ZMO0574 (DNA 3'-5' helicase) in Zymomonas mobilis

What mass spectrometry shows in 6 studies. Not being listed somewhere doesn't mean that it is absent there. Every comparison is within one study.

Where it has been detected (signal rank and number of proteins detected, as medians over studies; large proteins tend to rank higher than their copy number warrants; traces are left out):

• cultured cells; #650 of 1500 (6 studies, 600 to 770)

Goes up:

• cellobiose-adapted growth vs glucose growth [cell pellets of Zymomonas mobilis ZM4 expressing Caulobacter crescentus glycosyl hydrolase GH3]: 1.7-fold (n=3)
• cellobiose-adapted growth vs glucose growth [extracellular fraction (culture supernatant) of Zymomonas mobilis ZM4 expressing Caulobacter crescentus glycosyl hydrolase GH3]: 3.2-fold (n=3)